HtrA serine peptidase 1 (HTRA1), Sus scrofa

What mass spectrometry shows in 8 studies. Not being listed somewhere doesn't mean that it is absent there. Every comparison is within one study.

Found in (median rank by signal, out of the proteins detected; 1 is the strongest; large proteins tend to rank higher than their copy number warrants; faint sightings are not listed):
- cerebrospinal fluid  #400 of 740 (1 study)
- anterior pituitary cells  #1200 of 6400 (1 study)
- granulosa cells  #1100 of 3700 (2 studies, 660 to 1500)
- glomerulus  #940 of 1400 (1 study)
- pancreatic ductal organoids  #4300 of 8300 (1 study)
- endometrium  #3400 of 5100 (1 study)

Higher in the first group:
- Duchenne muscular dystrophy model (DMD exon 52 deletion) vs wild type, in skeletal muscle (tibialis cranialis) of 3.5-month-old pigs: quantified only in DMD (n=3)